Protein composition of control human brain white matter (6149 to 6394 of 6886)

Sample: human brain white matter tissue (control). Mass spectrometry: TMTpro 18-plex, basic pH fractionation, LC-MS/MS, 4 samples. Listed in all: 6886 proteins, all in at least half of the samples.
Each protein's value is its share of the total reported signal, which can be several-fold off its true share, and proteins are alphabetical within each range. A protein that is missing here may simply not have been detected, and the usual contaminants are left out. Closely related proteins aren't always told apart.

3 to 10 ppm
ABCG2; ABHD17C; ADAM9; ADGRL2; AGBL4; AHCTF1; ANAPC2; ANKS1A; ARG2; ARHGAP10; ARHGEF26; ASB1; ATP11C; ATP12A; ATXN1L; AZI2; B3GAT1; BBS2; BICD1; BRAT1; BTBD2; C1orf122; C2orf76; C6orf89; CA3; CASD1.
CBLN2; CCDC134; CCNDBP1; CD300A; CD63; CDH12; CDH18; CDH7; CDH9; CDK4; CDK5R2; CENPV; CEP120; CHCHD5; CHD3; CLTCL1; COL21A1; COMMD8; COX20; CPN2; CPSF4; CSF1R; CTDSPL2; CYSTM1; DCP1A; DDN.
DDO; DGKH; DHX16; DICER1; DNAAF9; DPH1; DPH6; DPYS; EIF2D; ENDOG; ENOX2; EP400; ERAL1; ETNK1; FAM200C; FAM50A; FAM89B; FARP2; FBLN2; FBLN5; FBXL20; FBXO27; FIG4; FRS3; GADD45GIP1; GALNT7.
GAREM1; GCAT; GNB1L; GNG5; GP1BA; GPS2; GRB10; GTDC1; H0Y980 (Uncharacterized protein); HBZ; HSD17B7; HSPA6; IDNK; IDS; IGHV3-9; IGKV4-1; IMMP1L; ITGA2B; JAK2; KCNC4; KCNH5; KCTD10; KIF3C; KIF7; LAMA3; LARP7.
LDLRAP1; LXN; MAGED1; MAPKAPK3; MAT1A; MATN2; MDGA2; MEGF6; METTL5; MICALL2; MINPP1; MMP8; MPDU1; MRPL43; MRPL49; MRPS16; MRS2; MTRES1; MTRF1L; MUC16; MXRA7; MYRIP; N4BP2; NCOA5; NCOR1; NEK5.
NEK6; NHLRC1; NIFK; NOL9; NOS3; NR1D1; NUDT10; OCIAD2; OLFM2; OLIG2; ORMDL3; OSGEPL1; OTUD5; PABPC3; PCDHB15; PCID2; PCIF1; PCP4L1; PDE4DIP; PFKFB3; PID1; PIEZO1; PIGG; PLA2G4C; PLEKHO2; POMGNT1.
POP1; PPBP; PPP4R1; PSME3IP1; PSME4; PSMG4; PTAR1; PTP4A1; QSOX1; RAB26; RAB34; RAPGEF3; RAPGEFL1; RASAL3; RBM42; RCBTB2; RELL1; RFT1; RHOC; RHPN2; RNASE6; RNF7; RPL36A; RUNDC3B; RXRA; SCAF1.
SCARA3; SEC24D; SERPINA4; SERPINB8; SGPP1; SIRPB1; SLC12A7; SLC22A17; SLC22A6; SLC25A10; SLC7A1; SMG7; SMYD2; SNRPC; SNX16; SOAT1; SPATA2L; SPEN; SRGAP1; SSBP3; SSH2; TAP1; TEFM; TGFB2; TGFBR3; THBS1.
TIMMDC1; TLK2; TMC7; TMEM150C; TMEM160; TMEM178A; TRIM26; TRIOBP; TRIP6; TRPM2; TRPT1; TSC22D3; TSPYL4; TTC19; TTC8; TTLL7; TYW5; UBR7; UBTD1; UBXN4; UCK1; USP43; VSIR; WDCP; WDR12; WDR18.
WSB2; XYLB; YIF1B; YTHDF2; ZC3HAV1L; ZC3HC1; ZFPL1; ZFYVE19; ZFYVE9; ZGRF1; ZMAT4; ZMYND8.